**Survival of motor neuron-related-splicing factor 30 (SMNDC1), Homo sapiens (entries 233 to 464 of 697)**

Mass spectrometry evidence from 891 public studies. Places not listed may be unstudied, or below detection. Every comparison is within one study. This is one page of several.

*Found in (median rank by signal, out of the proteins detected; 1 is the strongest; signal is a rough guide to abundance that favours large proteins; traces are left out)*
- hTERT RPE-1 cells; no. 2400 of 7100 (3 studies, 1900 to 3800)
- ACH-3P cells; no. 1400 of 2600 (1 study)
- OVCAR-3 cells; no. 2400 of 7300 (3 studies, 1200 to 2500)
- intestine; no. 1300 of 2200 (1 study)
- peripheral blood AML blasts; no. 2100 of 5500 (1 study)
- U2OS cells; no. 2200 of 5900 (16 studies, middle half 1800 to 2700)
- SK-MEL-28 cells; no. 3000 of 11000 (1 study)
- NCI-H23 cells; no. 2300 of 6100 (2 studies, 1900 to 2600)
- OVSAHO cells; no. 2000 of 5000 (1 study)
- SK-BR-3 cells; no. 2200 of 5600 (3 studies, 1100 to 3300)
- H4 neuroglioma cells; no. 1700 of 3500 (1 study)
- ERα-CALUX cells; no. 2000 of 4700 (1 study)
- giant cell tumor of bone cells; no. 2500 of 7000 (1 study)
- RS4;11 cells; no. 2200 of 5800 (1 study)
- iPSC-derived neurons; no. 2400 of 6800 (6 studies, 1100 to 4300)
- monocytes; no. 1800 of 3900 (1 study)
- SaOS-2 cells; no. 2200 of 5400 (2 studies, 780 to 3600)
- testis; no. 2200 of 5700 (1 study)
- SH-SY5Y cells; no. 2600 of 7500 (12 studies, middle half 2400 to 3100)
- AC16 cells; no. 2400 of 6500 (2 studies, 2200 to 2600)
- Caco-2 cells; no. 2100 of 4900 (4 studies, 1400 to 3100)
- SK-MEL-2 cells; no. 2400 of 6600 (1 study)
- N/TERT-1 keratinocytes; no. 2500 of 6900 (1 study)
- cerebral organoids; no. 2300 of 6100 (7 studies, 1400 to 3500)
- Caki-2 cells; no. 1700 of 3300 (1 study)
- Caco-2 cells (Homo sapiens with Severe acute respiratory syndrome coronavirus 2); no. 2100 of 5100 (4 studies, 1900 to 3400)
- SCC13 cells; no. 2000 of 4400 (1 study)
- Huh-7 Lunet cells; no. 1600 of 2700 (1 study)
- OCI-AML3 cells; no. 2000 of 4300 (3 studies, 1400 to 2300)
- umbilical cord blood; no. 1400 of 2200 (1 study)
- CD34+ bone marrow cells; no. 1900 of 4100 (1 study)
- brain microvascular endothelial cells; no. 2300 of 5900 (2 studies, 2000 to 2700)
- MO3.13 cells; no. 1500 of 2400 (2 studies, 950 to 2000)
- QBI-293 cells; no. 2500 of 7000 (1 study)
- RPE1 cells; no. 2200 of 5100 (2 studies, 2100 to 2200)
- iPSC-derived cardiomyocytes; no. 2400 of 6200 (5 studies, 1900 to 2800)
- ME-1 cells; no. 2300 of 5800 (1 study)
- HUVEC-CS cells; no. 2400 of 5900 (1 study)
- A549 cells; no. 2400 of 6300 (24 studies, middle half 1800 to 2900)
- urinary bladder; no. 2100 of 4600 (1 study)
- MDA-MB-415 cells; no. 2000 of 4000 (1 study)
- OMM2.5 cells; no. 1800 of 3400 (1 study)
- LS1034 cells; no. 2700 of 7900 (1 study)
- cultured cancer cells; no. 2800 of 8300 (1 study)
- dermal microvascular endothelial cells; no. 2500 of 6700 (2 studies, 1900 to 3200)
- KMS-34 cells; no. 2100 of 4700 (1 study)
- NLF cells; no. 1900 of 3600 (1 study)
- PSN1 cells; no. 2900 of 8900 (1 study)
- ML-2 cells; no. 2400 of 5800 (1 study)
- NB1 cells; no. 2800 of 8300 (2 studies, 1900 to 3800)
- activated CD4+ T cells; no. 1800 of 3400 (1 study)
- OCI-Ly1 cells; no. 2800 of 7900 (1 study)
- glioma stem cells; no. 2900 of 8500 (2 studies, 1900 to 3900)
- MDA-MB-468 cells; no. 2300 of 5600 (5 studies, 2100 to 2700)
- SKOV3-IP1 cells; no. 2500 of 6300 (1 study)
- IMR-32 cells; no. 1800 of 3200 (1 study)
- hepatocyte spheroids; no. 1800 of 3200 (1 study)
- CD8+ T cells; no. 1600 of 2600 (1 study)
- THP-1 cells (Homo sapiens with Semliki Forest virus); no. 2200 of 4900 (1 study)
- A431/CCKBR cells; no. 1900 of 3500 (1 study)
- iPS cells; no. 2000 of 3800 (4 studies, 1200 to 2200)
- EBC-1 cells; no. 2200 of 5000 (2 studies, 1300 to 3200)
- acute myeloid leukemia cells; no. 2100 of 4300 (1 study)
- A-498 cells; no. 2300 of 5300 (2 studies, 1700 to 3000)
- naive pluripotent stem cells; no. 2100 of 4300 (1 study)
- Capan-2 cells; no. 1600 of 2400 (1 study)
- GSC456 glioblastoma stem cells; no. 2700 of 7000 (1 study)
- cartilage chondrocytes; no. 1800 of 3100 (1 study)
- kidney endothelial cells; no. 2900 of 8500 (1 study)
- AC16 cells (Homo sapiens with Severe acute respiratory syndrome coronavirus 2); no. 2100 of 4400 (1 study)
- HMy2.C1R cells; no. 2800 of 7700 (1 study)
- WPMY-1 cells; no. 1800 of 3100 (1 study)
- iPSC-derived cardiomyocyte differentiation culture; no. 2100 of 4400 (1 study)
- mesangial cells; no. 2700 of 6800 (1 study)
- cancer cell lines; no. 2700 of 6900 (2 studies, 2300 to 3100)
- Expi293F cells; no. 1900 of 3400 (1 study)
- brain endothelial cells; no. 3000 of 8500 (1 study)
- LM2 cells; no. 2800 of 7400 (1 study)
- induced regulatory T cells; no. 1900 of 3500 (1 study)
- Hs 766T cells; no. 1700 of 2700 (1 study)
- intermediate monocytes; no. 2100 of 4100 (1 study)
- HPDE cells; no. 1600 of 2500 (1 study)
- A549 cells (Homo sapiens with Influenza A virus); no. 2700 of 7100 (4 studies, 1800 to 3000)
- lung adenocarcinoma cells; no. 2800 of 7100 (2 studies, 1300 to 4200)
- NCI-H2030 cells; no. 2400 of 5600 (2 studies, 2400 to 2500)
- T47D cells; no. 2400 of 5200 (6 studies, 1600 to 3400)
- bone marrow mesenchymal stem cells; no. 2700 of 7100 (1 study)
- astrocytes (Homo sapiens with Human immunodeficiency virus 1 with Severe acute respiratory syndrome coronavirus 2); no. 2400 of 5600 (1 study)
- A375R cells; no. 2500 of 5600 (1 study)
- Calu-3 cells; no. 2800 of 7400 (2 studies, 2300 to 3300)
- skin organoid epidermis; no. 2800 of 7100 (1 study)
- MCF-7 cells; no. 2500 of 5600 (24 studies, middle half 1900 to 2600)
- medulloblastoma tumor; no. 3000 of 8300 (1 study)
- neutrophils; no. 2300 of 5000 (1 study)
- NCI-H1568 cells; no. 2800 of 7200 (1 study)
- SNU-387 cells; no. 2600 of 6300 (2 studies, 1900 to 3300)
- cortical organoids; no. 2400 of 5400 (2 studies, 2400 to 2500)
- SUIT-2 cells; no. 1700 of 2500 (1 study)
- H9 embryonic stem cells; no. 2200 of 4600 (1 study)
- HUVEC; no. 2700 of 6500 (5 studies, 1800 to 3100)
- teratoma; no. 1900 of 3400 (1 study)
- LPS141 cells; no. 2700 of 6600 (1 study)
- peripheral blood leukocytes; no. 2100 of 4100 (1 study)
- SeAx cells; no. 2000 of 3500 (1 study)
- SCC61 cells; no. 1900 of 3300 (1 study)
- LS174T cells; no. 2300 of 4700 (2 studies, 1700 to 2800)
- PeTa cells; no. 2000 of 3700 (1 study)
- LNCaP cells; no. 2600 of 6100 (6 studies, 1500 to 3300)
- OMM2.3 cells; no. 1900 of 3300 (1 study)
- BT-549 cells; no. 2800 of 7000 (3 studies, 2000 to 3200)
- WaGa cells (Homo sapiens with Merkel cell polyomavirus); no. 2200 of 4200 (1 study)
- SW1463 cells; no. 3100 of 8600 (1 study)
- fibroblasts; no. 2800 of 6800 (3 studies, 1900 to 3000)
- LP-1 cells; no. 3000 of 8100 (1 study)
- colorectal cancer organoids; no. 2700 of 6200 (1 study)
- BJ-5ta cells; no. 2700 of 6400 (1 study)
- BxPC-3 cells; no. 1800 of 2900 (2 studies, 1300 to 2300)
- UM-UC-3 cells; no. 2200 of 4100 (2 studies, 1900 to 2500)
- neural stem cell spheroids; no. 1800 of 2600 (1 study)
- BE(2)-C cells; no. 2500 of 5400 (2 studies, 2000 to 3000)
- iPSC-derived myoblasts; no. 2600 of 5700 (1 study)
- SK-N-SH cells (Homo sapiens with Japanese encephalitis virus); no. 1900 of 3200 (1 study)
- BT-20 cells; no. 2700 of 6000 (2 studies, 2300 to 3000)
- H1299 cells; no. 3000 of 7500 (2 studies, 1900 to 4100)
- MCF7 and T47D cells; no. 3000 of 7400 (1 study)
- 22Rv1 cells; no. 2500 of 5200 (7 studies, 1300 to 3000)
- U-87 MG cells; no. 3100 of 7900 (2 studies, 3000 to 3200)
- aortic endothelial cells; no. 3200 of 8600 (1 study)
- astrocytes (Homo sapiens with Severe acute respiratory syndrome coronavirus 2); no. 2600 of 5600 (1 study)
- RH36 cells; no. 2300 of 4300 (1 study)
- cervical squamous cell carcinoma cells; no. 2800 of 6300 (1 study)
- renal proximal tubular epithelial cells (Homo sapiens with BK polyomavirus); no. 3000 of 7500 (1 study)
- meibomian gland carcinoma cells; no. 2100 of 3800 (1 study)
- EGI-1 cells; no. 2700 of 5800 (1 study)
- glioblastoma cells; no. 3000 of 7200 (3 studies, 1900 to 4200)
- medulloblastoma; no. 3100 of 7700 (2 studies, 2900 to 3200)
- SK-N-SH cells; no. 2000 of 3300 (1 study)
- cardiac endothelial cells; no. 3200 of 8400 (1 study)
- MD55A3 cells; no. 3100 of 7700 (1 study)
- A549 cells (Homo sapiens with Human adenovirus C serotype 5); no. 2600 of 5600 (1 study)
- PEO1 cells; no. 2800 of 6300 (1 study)
- A549 cells (Homo sapiens with Influenza B virus); no. 2600 of 5300 (1 study)
- umbilical vein endothelial cells; no. 2700 of 5600 (4 studies, 1800 to 4100)
- liver endothelial cells; no. 3300 of 8400 (1 study)
- lung endothelial cells; no. 3300 of 8500 (1 study)
- LGG275 astrocytoma cells; no. 2600 of 5300 (1 study)
- ARPE-19 cells; no. 2900 of 6600 (2 studies, 2700 to 3100)
- SK-N-SH cells (Homo sapiens with West Nile virus); no. 2000 of 3200 (1 study)
- SiHa cells (Homo sapiens with Human papillomavirus type 16); no. 2200 of 3900 (1 study)
- 1BR3-hTERT cells; no. 3100 of 7400 (1 study)
- synovial fibroblasts; no. 2300 of 4100 (2 studies, 1000 to 3600)
- MDA-MB-231-LM2 cells; no. 2700 of 5600 (1 study)
- iPSC-derived midbrain dopaminergic neurons; no. 3000 of 6800 (2 studies, 1900 to 4100)
- urothelial cells (Homo sapiens with BK polyomavirus); no. 3200 of 7500 (1 study)
- renal proximal tubular epithelial cells; no. 3200 of 7500 (1 study)
- A549-hACE2 cells (Homo sapiens with Severe acute respiratory syndrome coronavirus 2); no. 3000 of 6700 (1 study)
- podocytes; no. 2000 of 2900 (1 study)
- iPSC-derived podocytes; no. 2100 of 3400 (1 study)
- blood outgrowth endothelial cells; no. 3300 of 8300 (1 study)
- A549-hACE2 cells; no. 3000 of 6700 (1 study)
- iPSC-derived cortical neurons; no. 2700 of 5500 (2 studies)
- Calu-3 cells (Homo sapiens with Severe acute respiratory syndrome coronavirus 2); no. 3200 of 7400 (3 studies, 2500 to 3400)
- HFFF-TERT fibroblasts (Homo sapiens with human cytomegalovirus); no. 3100 of 7300 (1 study)
- ABC-1 cells; no. 2100 of 3300 (1 study)
- pancreatic cancer cells; no. 2900 of 6300 (3 studies, 2600 to 3100)
- PC-3 cells; no. 3100 of 6900 (7 studies, 1900 to 3500)
- lung; no. 3500 of 8800 (3 studies, 2800 to 4700)
- aortic smooth muscle cells; no. 2700 of 5300 (1 study)
- H226 cells; no. 2100 of 3100 (1 study)
- metastatic pancreatic ductal adenocarcinoma tumor; no. 3100 of 7000 (1 study)
- pheochromocytoma cells; no. 2200 of 3600 (1 study)
- urothelial cells; no. 3200 of 7500 (1 study)
- Ewing sarcoma cells; no. 3200 of 7300 (1 study)
- MRC-5 cells; no. 2600 of 4700 (2 studies, 1300 to 3800)
- HFF-1 cells; no. 3200 of 7200 (2 studies, 3100 to 3200)
- dermal lymphatic endothelial cells; no. 2500 of 4600 (1 study)
- SD-1 cells; no. 2800 of 5700 (1 study)
- HCCLM3 cells; no. 2900 of 5800 (1 study)
- pancreatic islets; no. 2700 of 5200 (2 studies, 1400 to 4000)
- DKFZ-BT40 cells; no. 2800 of 5600 (1 study)
- NCI-H1650 cells; no. 2200 of 3300 (1 study)
- DU145 cells; no. 3000 of 6200 (2 studies, 2600 to 3400)
- D283 Med cells; no. 3700 of 9600 (1 study)
- TT cells; no. 3400 of 8100 (1 study)
- mature monocyte-derived dendritic cells; no. 2300 of 3800 (1 study)
- CaOV3 cells; no. 2700 of 5000 (1 study)
- THP-1 macrophages (Homo sapiens with Vaccinia virus); no. 3200 of 7200 (1 study)
- HPAC cells; no. 3000 of 6100 (1 study)
- cholangiocytes; no. 3300 of 7500 (1 study)
- choroid plexus organoids; no. 3100 of 6300 (1 study)
- intracellular in epithelial cells (Pseudomonas aeruginosa with Homo sapiens); no. 2500 of 4200 (1 study)
- pericytes (Homo sapiens with Severe acute respiratory syndrome coronavirus 2); no. 3100 of 6500 (1 study)
- N/TERT keratinocytes; no. 2600 of 4700 (1 study)
- astrocytes; no. 2900 of 5600 (1 study)
- WM239A cells; no. 3300 of 7200 (1 study)
- HPAF-II cells; no. 2400 of 3800 (2 studies, 1700 to 3100)
- Huh7 cells (Homo sapiens with SARS coronavirus); no. 3100 of 6500 (1 study)
- dental pulp stem cells; no. 2600 of 4400 (1 study)
- Ewing sarcoma xenograft tumors (Homo sapiens with Mus musculus); no. 2900 of 5600 (1 study)
- dermal fibroblasts; no. 3100 of 6100 (4 studies, 2200 to 4900)
- iPSC-derived endothelial cells; no. 3200 of 6700 (1 study)
- keratinocytes; no. 2600 of 4200 (1 study)
- osteoblasts; no. 3300 of 7100 (1 study)
- pericytes (Homo sapiens with Human immunodeficiency virus 1 with Severe acute respiratory syndrome coronavirus 2); no. 3200 of 6500 (1 study)
- lung tumor; no. 3300 of 6800 (2 studies, 3000 to 3500)
- melanoma; no. 3400 of 7300 (3 studies, 2100 to 3800)
- articular chondrocytes; no. 3400 of 7200 (1 study)
- KURAMOCHI cells; no. 2800 of 5100 (1 study)
- LNCaP AI cells; no. 3300 of 6700 (1 study)
- HCC1937 cells; no. 2600 of 4100 (1 study)
- foreskin fibroblasts; no. 3400 of 7200 (1 study)
- head and neck squamous cell carcinoma tumor; no. 3900 of 9200 (1 study)
- valve interstitial cells; no. 3500 of 7600 (1 study)
- pluripotent stem cell-derived neurons; no. 2600 of 4100 (1 study)
- iPSC-derived macrophages; no. 3000 of 5300 (1 study)
- U251 cells; no. 3000 of 5400 (3 studies, 2400 to 3100)
- Hs 578T cells; no. 3100 of 5600 (2 studies, 2500 to 3600)
- endothelial colony forming cells; no. 3700 of 8300 (1 study)
- iPSC-derived cardiac cells; no. 3400 of 6800 (1 study)
- mature monocyte-derived dendritic cells (Homo sapiens with human herpesvirus 2); no. 2500 of 3800 (1 study)
- SK-HEP-1 cells; no. 2500 of 3600 (1 study)
- SW1990 cells; no. 3400 of 7000 (1 study)
- brain organoids (Homo sapiens with Oropouche virus); no. 3000 of 5200 (1 study)
- OE33 cells; no. 3000 of 5500 (1 study)
- PNT1A cells; no. 3000 of 5300 (1 study)
- low-grade serous ovarian carcinoma cell lines; no. 3100 of 5500 (1 study)
- liver sinusoidal endothelial cells; no. 3400 of 6800 (1 study)
- OECM-1 cells; no. 3400 of 6700 (1 study)
- urothelial tumoroids; no. 2600 of 3800 (1 study)
- cancer-associated fibroblasts; no. 3400 of 6700 (2 studies, 2800 to 4000)
- Burkitt lymphoma tumor; no. 2900 of 4900 (1 study)
- CD4+ CAR-T cells; no. 3000 of 5100 (1 study)